# Rattus norvegicus Naprt1 (Nicotinate phosphoribosyltransferase (Nicotinate phosphoribosyltransferase domain containing 1, isoform CRA_c)) [G3V709]

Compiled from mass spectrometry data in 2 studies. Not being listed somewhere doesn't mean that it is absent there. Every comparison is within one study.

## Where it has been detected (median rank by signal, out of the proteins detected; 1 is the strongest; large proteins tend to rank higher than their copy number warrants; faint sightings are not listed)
• neurointermediate lobe of pituitary — #5000 of 7800 (1 study)

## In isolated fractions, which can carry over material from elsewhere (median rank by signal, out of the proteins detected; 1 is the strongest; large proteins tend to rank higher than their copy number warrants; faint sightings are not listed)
• outer renal cortex, depleted of abundant proteins — #170 of 1500 (1 study)
• juxtamedullary renal cortex, depleted of abundant proteins — #200 of 1500 (1 study)